## Leu/ile/val-binding protein (livJ), Bordetella pertussis

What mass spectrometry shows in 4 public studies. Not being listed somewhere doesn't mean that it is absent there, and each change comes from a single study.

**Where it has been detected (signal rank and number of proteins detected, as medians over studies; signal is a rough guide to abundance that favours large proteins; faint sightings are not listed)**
- cultured cells: rank 220 of 1500 (4 studies, 120 to 400)

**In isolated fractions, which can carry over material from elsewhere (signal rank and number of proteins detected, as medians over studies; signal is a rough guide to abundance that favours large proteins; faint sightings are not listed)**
- cultured cells, culture medium: rank 50 of 710 (1 study)

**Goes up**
- Bordetella pertussis Tohama I cultured in Steiner-Scholte medium; hfq deletion vs wild type, both in iron-replete medium: 2.9x (n=4)
- Bordetella pertussis Tohama I cultured in Steiner-Scholte medium; hfq deletion vs wild type, both in iron-depleted medium: 1.5x (n=4)
- Bordetella pertussis Tohama I cultured in Steiner-Scholte medium; iron-depleted vs iron-replete medium, wild type: 1.5x (n=4)
- Bordetella pertussis Tohama I bacterial cells grown in Stainer-Scholte medium; JN1 rplN 5'-UTR mutant vs wild type: 2.1x (n=3)
- TCA-precipitated culture supernatant of Bordetella pertussis Tohama I grown in Stainer-Scholte medium; JN1 rplN 5'-UTR mutant vs wild type: 2.6x (n=3)